**PGIC, Glucose-6-phosphate isomerase, cytosolic in Arabidopsis thaliana**

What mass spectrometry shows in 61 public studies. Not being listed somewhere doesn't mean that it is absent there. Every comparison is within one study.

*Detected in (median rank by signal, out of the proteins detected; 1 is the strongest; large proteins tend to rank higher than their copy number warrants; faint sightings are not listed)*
• cell suspension culture  #230 of 4800 (1 study)
• dry seed  #300 of 2800 (1 study)
• leaf epidermis  #450 of 3700 (1 study)
• cultured cells  #450 of 3500 (3 studies, 390 to 1200)
• whole plant  #590 of 4600 (5 studies, 430 to 2200)
• leaf epidermis (Arabidopsis thaliana with Fusarium graminearum)  #530 of 3600 (1 study)
• seed  #350 of 1400 (3 studies, 310 to 490)
• shoot  #620 of 4400 (5 studies, 360 to 990)
• root  #890 of 5700 (6 studies, 330 to 1400)
• seedling  #820 of 4000 (19 studies, middle half 670 to 980)
• rosette  #840 of 3100 (4 studies, 590 to 1200)
• seedling (Arabidopsis thaliana with Actinacidiphila cocklensis)  #780 of 2400 (1 study)
• leaf  #900 of 2700 (12 studies, middle half 720 to 1000)
• seedling (Arabidopsis thaliana with Actinacidiphila bryophytorum)  #860 of 2400 (1 study)
• embryo  #1300 of 1900 (1 study)
• mature pollen  #2100 of 3700 (1 study)

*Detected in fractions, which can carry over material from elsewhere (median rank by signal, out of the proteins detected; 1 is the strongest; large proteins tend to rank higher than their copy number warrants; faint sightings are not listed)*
• cell suspension culture, soluble fraction  #390 of 6000 (1 study)
• hypocotyl, cytosol  #310 of 2900 (1 study)
• seed, monosomes  #480 of 6300 (1 study)
• leaf apoplast, apoplastic fluid  #260 of 1800 (1 study)
• leaf apoplast, apoplastic fluid (Arabidopsis thaliana with Albugo laibachii)  #330 of 2000 (1 study)
• seed, polysomes  #610 of 5300 (1 study)
• leaf apoplast, apoplastic fluid (Arabidopsis thaliana with Albugo candida)  #380 of 2000 (1 study)
• cotyledon, soluble fraction  #380 of 1800 (1 study)

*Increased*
• Cvi-0 vs Col-0, imbibed seeds, monosomal fraction [seeds of Arabidopsis thaliana accession Cvi-0 vs seeds of Arabidopsis thaliana accession Col-0]: 3.3x (n=3)
• Cvi-0 vs Col-0, imbibed seeds, polysomal fraction [seeds of Arabidopsis thaliana accession Cvi-0 vs seeds of Arabidopsis thaliana accession Col-0]: 2.6x (n=3)
• 72 h white light vs 0 h (etiolated) [whole seedlings of Arabidopsis thaliana Col-0 grown 3 days in the dark]: 1.7x (n=3)
• 96 h white light vs 0 h (etiolated) [whole seedlings of Arabidopsis thaliana Col-0 grown 3 days in the dark]: 2.1x (n=3)
• lincomycin vs untreated, in Col-0 [6-day-old Arabidopsis thaliana Col-0 seedlings]: 1.5x (n=3)

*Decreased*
• 48 h vs 26 h after imbibition [seeds of Arabidopsis thaliana Col-0]: 1.7x (n=3)
• 72 h vs 48 h after imbibition [seeds of Arabidopsis thaliana Col-0]: 7.1x (n=3)